**Proteome of exosomes released by activated mouse CD4+ T-cell blasts (1 to 259 of 3112)**

Exosomes are small extracellular vesicles that arise from endosomal compartments and are secreted into the surrounding medium. They were isolated here from culture supernatants of stimulated mouse CD4+ T-cell blasts by differential centrifugation followed by ultracentrifugation. The culture medium contained serum that had been depleted of bovine exosomes.

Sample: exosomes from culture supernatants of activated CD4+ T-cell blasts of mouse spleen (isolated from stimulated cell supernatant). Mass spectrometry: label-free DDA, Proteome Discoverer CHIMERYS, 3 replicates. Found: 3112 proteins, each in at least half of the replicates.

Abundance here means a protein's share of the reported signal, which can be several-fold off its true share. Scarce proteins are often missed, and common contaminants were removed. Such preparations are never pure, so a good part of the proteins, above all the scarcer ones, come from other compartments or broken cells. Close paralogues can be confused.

gene_name,protein_id,share (ppm),known_location
Actb,P60710,130000,cytoplasm and cytoskeleton
Flna,Q8BTM8,76000,cytoplasm and cell cortex
Msn,P26041,52000,cell membrane and cytoplasm
Anxa6,P14824,27000,cytoplasm and melanosome
H3c1,P68433,24000,nucleus and chromosome
Ptprc,P06800,16000,cell membrane and membrane raft
Atp1a1,Q8VDN2,13000,cell membrane and basolateral cell membrane
Rps7,P62082,13000,cytoplasm and cytoskeleton
Ezr,P26040,12000,apical cell membrane and cell projection
Hist1h2af,Q8CGP5,12000,nucleus and chromosome
Cfl1,P18760,9700,nucleus and cytoplasm
Spn,P15702,9400,membrane and cell projection
Hspa8,P63017,9300,cytoplasm and melanosome
Pdcd6ip,Q9WU78,8200,cytoplasm and cytosol
Itgal,P24063,8100,cell membrane
Cab39,Q06138,7000,cytoplasm
H4c1,P62806,6800,nucleus and chromosome
Slc3a2,P10852,6600,apical cell membrane and cell membrane
Eif3a,P23116,6500,cytoplasm and cytoskeleton
Gzmb,P04187,6200,secreted and cytolytic granule
Cd82,P40237,6000,cell membrane and cytoplasmic vesicle
Gnb2,P62880,5900,cytoplasm and perinuclear region
Clic1,Q9Z1Q5,5700,nucleus and cytoplasm
Itgb2,P11835,5700,cell membrane and membrane raft
Tfrc,Q62351,5300,cell membrane and melanosome
Coro1a,O89053,5200,cytoplasm and cytoskeleton
H2-K1,P01901,5000,membrane
Itch,Q8C863,4900,cell membrane and cytoplasm
Prdx2,Q61171,4900,cytoplasm
Aldoa,P05064,4700,cytoplasm and myofibril
Rpl32,P62911,4100,cytoplasm
Eef1a1,P10126,4000,cytoplasm and nucleus
Il2ra,P01590,4000,membrane
Fkbp8,O35465,3900,mitochondrion
Sdcbp,O08992,3800,cell junction and focal adhesion
Cdc42,P60766,3800,cell membrane and midbody
Sh3gl1,Q62419,3800,cytoplasm and early endosome membrane
Fasn,P19096,3600,cytoplasm and melanosome
H1-2,P15864,3600,nucleus and chromosome
Rap1b,Q99JI6,3500,cell membrane and cytoplasm
Hsp90ab1,P11499,3500,cytoplasm and melanosome
Gnai2,P08752,3500,cytoplasm and cytoskeleton
Ywhae,P62259,3400,nucleus and cytoplasm
Cd2,P08920,3400,cell membrane
Anxa2,P07356,3400,secreted and extracellular space
Rdx,P26043,3400,cell membrane and cytoplasm
Thy1,P01831,3400,cell membrane
Cd53,Q61451,3200,cell membrane and cell junction
Slc39a8,Q91W10,3200,cell membrane and apical cell membrane
Mtmr1,Q9Z2C4,3200,cell membrane and cytoplasm
H2bc9,Q64478,3100,nucleus and chromosome
Eno1,P17182,3000,cytoplasm and cell membrane
Adss2,P46664,3000,cytoplasm and mitochondrion
Uba1,Q02053,2900,cytoplasm and mitochondrion
Nherf1,P70441,2800,cytoplasm and apical cell membrane
Sec11a,Q9R0P6,2800,endoplasmic reticulum
Rps27a,P62983,2600,cytoplasm and nucleus
Stxbp2,Q64324,2600,
Polr2e,Q80UW8,2600,nucleus and nucleolus
Wdr1,O88342,2500,cytoplasm and cytoskeleton
Ppp1r13b,Q62415,2500,cytoplasm and nucleus
Glipr2,Q9CYL5,2500,Golgi
Glud1,P26443,2400,mitochondrion and endoplasmic reticulum
Clic4,Q9QYB1,2400,cytoplasm and cytoskeleton
Dbnl,Q62418,2300,cytoplasm and cytoskeleton
Lcp1,Q61233,2300,cytoplasm and cytoskeleton
Plscr1,Q9JJ00,2200,cell membrane and nucleus
Chmp1b1,Q99LU0,2200,cytoplasm and cytosol
Ywhaz,P63101,2200,cytoplasm and melanosome
Plp2,Q9R1Q7,2200,membrane
Cltc,Q68FD5,2100,cytoplasmic vesicle membrane and membrane
Pgk1,P09411,2100,cytoplasm and cytosol
Niban1,Q3UW53,2000,cytoplasm and membrane
Eef2,P58252,2000,cytoplasm and nucleus
Erap1,Q9EQH2,2000,endoplasmic reticulum
Ubash3a,Q3V3E1,2000,cytoplasm and nucleus
Slc16a1,P53986,1900,cell membrane and basolateral cell membrane
Actr3,Q99JY9,1900,cytoplasm and cytoskeleton
Pkm,P52480,1900,cytoplasm and nucleus
Cd4,P06332,1900,cell membrane
Myo1g,Q5SUA5,1900,cell membrane and cell projection
Cd44,P15379,1800,cell membrane and cell projection
Cd48,P18181,1800,cell membrane and membrane raft
Gapdh,P16858,1800,cytoplasm and cytosol
Rhog,P84096,1800,cell membrane
Cd5,P13379,1800,cell membrane
Rras2,P62071,1800,cell membrane and Golgi
Ehd1,Q9WVK4,1700,recycling endosome membrane and early endosome membrane
Rps2,P25444,1700,cytoplasm and nucleus
Itgb1,P09055,1700,cell membrane and cell projection
Rpl8,P62918,1700,cytoplasm
Vim,P20152,1700,cytoplasm and cytoskeleton
Slc7a5,Q9Z127,1700,apical cell membrane and cell membrane
Arhgdib,Q61599,1700,cytoplasm and cytosol
Rhoa,Q9QUI0,1600,cell membrane and cytoplasm
Nat10,Q8K224,1600,nucleus and nucleolus
Bsg,P18572,1600,cell membrane and photoreceptor inner segment
Rab14,Q91V41,1500,recycling endosome and early endosome membrane
Atp1b3,P97370,1500,apical cell membrane and basolateral cell membrane
Tln1,P26039,1500,cell projection and ruffle membrane
Myh9,Q8VDD5,1500,cytoplasm and cytoskeleton
Mov10,P23249,1500,cytoplasm and p-body
Slc44a2,Q8BY89,1400,cell membrane and mitochondrion
Rab10,P61027,1400,cytoplasmic vesicle membrane and Golgi
Rps6ka3,P18654,1400,nucleus and cytoplasm
Rac2,Q05144,1400,cytoplasm and membrane
Kdm5a,Q3UXZ9,1400,nucleus and nucleolus
Ndst1,Q3UHN9,1400,Golgi
Ldha,P06151,1400,cytoplasm
Eef1g,Q9D8N0,1400,
Anxa5,P48036,1400,
Emb,P21995,1400,cell membrane and synapse
Rpl3,P27659,1300,nucleus and nucleolus
Cr1l,Q64735,1300,membrane
Tbca,P48428,1300,cytoplasm and cytoskeleton
Tpi1,P17751,1300,cytoplasm
Rps3a,P97351,1300,cytoplasm and nucleus
Prpf4,Q9DAW6,1300,nucleus
Pdia3,P27773,1300,endoplasmic reticulum and melanosome
Sf1,Q64213,1300,nucleus
Anxa11,P97384,1200,cytoplasm and melanosome
Tmod2,Q9JKK7,1200,cytoplasm and cytoskeleton
Rps9,Q6ZWN5,1200,cytoplasm and nucleus
Gbf1,Q6DFZ1,1200,Golgi and endoplasmic reticulum
Arpc1b,Q9WV32,1100,cytoplasm and cytoskeleton
Igsf8,Q8R366,1100,cell membrane
Dip2b,Q3UH60,1100,cell projection and dendrite
H2-D1,P01899,1100,membrane
Ube2v1,Q9CZY3,1100,nucleus
Iqgap1,Q9JKF1,1100,cell membrane and nucleus
Cotl1,Q9CQI6,1100,cytoplasm and cytoskeleton
Hsp90b1,P08113,1100,endoplasmic reticulum and sarcoplasmic reticulum lumen
Gna13,P27601,1100,membrane and melanosome
Dpp4,P28843,1000,secreted and cell membrane
Capzb,P47757,1000,cytoplasm and cytoskeleton
Icam1,P13597,1000,membrane
Rab8a,P55258,1000,cell membrane and Golgi
Adam10,O35598,1000,cell membrane and Golgi
Hsp90aa1,P07901,960,nucleus and cytoplasm
Stk10,O55098,950,cell membrane
Smyd2,Q8R5A0,940,cytoplasm and cytosol
Mdh1,P14152,940,cytoplasm and cytosol
Actn4,P57780,920,nucleus and cytoplasm
Rab8b,P61028,920,cell membrane and cytoplasmic vesicle
Fyn,P39688,910,cytoplasm and nucleus
Rac1,P63001,910,cell membrane and melanosome
Tnfrsf18,O35714,900,cell membrane and secreted
Tkt,P40142,890,
Arpc2,Q9CVB6,890,cytoplasm and cytoskeleton
Vars1,Q9Z1Q9,870,
Ly9,Q01965,860,membrane and cell membrane
Mta1,Q8K4B0,850,nucleus and cytoplasm
Rab35,Q6PHN9,850,cell membrane and membrane
Tubb5,P99024,850,cytoplasm and cytoskeleton
Rab11b,P46638,840,recycling endosome membrane and cytoplasmic vesicle
Rpl13a,P19253,830,cytoplasm
Itgav,P43406,830,cell membrane and cell junction
Dnaja2,Q9QYJ0,820,membrane
Rpl7,P14148,820,cytoplasm
Npm1,Q61937,810,nucleus and nucleolus
Cap1,P40124,790,cell membrane
Rpl7a,P12970,790,cytoplasm
Gpi,P06745,770,cytoplasm and secreted
Vcp,Q01853,760,cytoplasm and cytosol
Tmem185b,Q8R3R5,750,membrane
Kpna6,O35345,750,cytoplasm
Rpl28,P41105,740,cytoplasm
Selplg,Q62170,740,cell membrane
Arpc5,Q9CPW4,740,cytoplasm and cytoskeleton
Glg1,Q61543,740,cell membrane and Golgi
Ran,P62827,730,nucleus and cytoplasm
Ostf1,Q62422,730,cytoplasm
Pfn1,P62962,730,cytoplasm and cytoskeleton
Tpm3,P21107,730,cytoplasm and cytoskeleton
Esyt1,Q3U7R1,720,endoplasmic reticulum and cell membrane
Rbm34,Q8C5L7,720,nucleus and nucleolus
Slc16a3,P57787,720,cell membrane and basolateral cell membrane
Nckap1l,Q8K1X4,710,membrane and cytoplasm
Arpc3,Q9JM76,710,cytoplasm and cytoskeleton
Nme2,Q01768,700,cytoplasm and cell projection
Rpl18,P35980,700,cytoplasm and cytosol
Mapk14,P47811,680,cytoplasm and nucleus
Cd40lg,P27548,680,cell membrane and cell surface
Rps4x,P62702,670,cytoplasm and nucleus
Ncl,P09405,670,nucleus and nucleolus
Tsg101,Q61187,660,cytoplasm and early endosome membrane
Dst,Q91ZU6,660,cytoplasm and cytoskeleton
Cyfip2,Q5SQX6,660,cytoplasm and nucleus
Vps28,Q9D1C8,650,cell membrane and late endosome membrane
Canx,P35564,650,endoplasmic reticulum and mitochondrion
Cnp,P16330,650,membrane and melanosome
Hspa5,P20029,650,endoplasmic reticulum and melanosome
Gsn,P13020,640,cytoplasm and cytoskeleton
Cd47,Q61735,630,cell membrane
Rpl4,Q9D8E6,630,cytoplasm
Cep55,Q8BT07,620,cytoplasm and cytoskeleton
Gnai3,Q9DC51,620,cytoplasm and cell membrane
Coro1c,Q9WUM4,620,cell membrane and cell projection
Rnf40,Q3U319,610,nucleus
Slc25a5,P51881,610,mitochondrion and membrane
Cd247,P24161,610,cell membrane
Sit1,Q8C503,610,cell membrane
Cd28,P31041,610,cell membrane
Rab1a,P62821,600,Golgi and endoplasmic reticulum
Tnfaip3,Q60769,590,cytoplasm and nucleus
Hnrnpu,Q8VEK3,590,nucleus and chromosome
Notch1,Q01705,590,cell membrane and late endosome membrane
Alcam,Q61490,590,cell membrane and cell projection
Gdi2,Q61598,580,cytoplasm and membrane
Ehd4,Q9EQP2,580,early endosome membrane and recycling endosome membrane
Atp2b1,G5E829,580,cell membrane and basolateral cell membrane
Slc38a1,Q8K2P7,570,cell membrane
Ywhah,P68510,570,cytoplasm
Eif5a,P63242,570,cytoplasm and nucleus
Ly75,Q60767,570,membrane
Rps11,P62281,570,cytoplasm and nucleus
Adgre5,Q9Z0M6,570,cell membrane and secreted
Golim4,Q8BXA1,560,Golgi and endosome membrane
Sri,Q6P069,560,cytoplasm and sarcoplasmic reticulum membrane
P01851,P01851,560,membrane
Rab5c,P35278,560,cell membrane and early endosome membrane
Rap2c,Q8BU31,560,cytoplasm and recycling endosome membrane
Cdca2,Q14B71,550,nucleus
Sub1,P11031,550,nucleus
Efr3a,Q8BG67,550,cell membrane and cytoplasm
Cd3d,P04235,540,membrane
Acsl4,Q9QUJ7,540,mitochondrion and peroxisome
Lmnb1,P14733,540,nucleus
F2rl1,P55086,540,cell membrane
Rpl18a,P62717,540,cytoplasm
Lypla2,Q9WTL7,530,cytoplasm
Calm2,P0DP27,530,cytoplasm and cytoskeleton
Vps37b,Q8R0J7,530,late endosome membrane
Ptprcap,Q64697,520,membrane
Ppp2r1a,Q76MZ3,520,cytoplasm and nucleus
Srsf7,Q8BL97,520,nucleus and cytoplasm
Rpl26,P61255,520,cytoplasm
Ist1,Q9CX00,520,cytoplasmic vesicle and cytoplasm
Arrdc1,Q99KN1,510,cell membrane
Satb1,Q60611,510,nucleus and pml body
Srsf1,Q6PDM2,510,cytoplasm and nucleus
Pgam1,Q9DBJ1,510,
Ppia,P17742,500,cytoplasm and secreted
Prpf19,Q99KP6,500,nucleus and nucleoplasm
Chmp4b,Q9D8B3,490,cytoplasm and cytosol
Cpne3,Q8BT60,490,nucleus and cytoplasm
Rps18,P62270,480,cytoplasm
Hcls1,P49710,480,mitochondrion
C3,P01027,480,secreted and cell surface
Tuba1c,P68373,480,cytoplasm and cytoskeleton
Tmc6,Q7TN60,470,endoplasmic reticulum
Rbmxl1,Q91VM5,470,nucleus
Rasal3,Q8C2K5,470,cytoplasm and cell cortex
Pi4ka,E9Q3L2,470,cytoplasm and cell membrane
Cct3,P80318,470,cytoplasm
Nufip1,Q9QXX8,460,nucleus
Sacm1l,Q9EP69,460,endoplasmic reticulum and Golgi
Sec24a,Q3U2P1,460,cytoplasmic vesicle and copii-coated vesicle membrane
M6pr,P24668,460,lysosome

Classical exosome-associated proteins such as Alix (Pdcd6ip), syntenin-1 (Sdcbp) and the tetraspanin CD82 appear alongside T-cell surface proteins, including CD45, CD2, leukosialin and the IL-2 receptor alpha chain. Histones also rank high, which is common in ultracentrifuged extracellular vesicle preparations that co-isolate chromatin-containing material.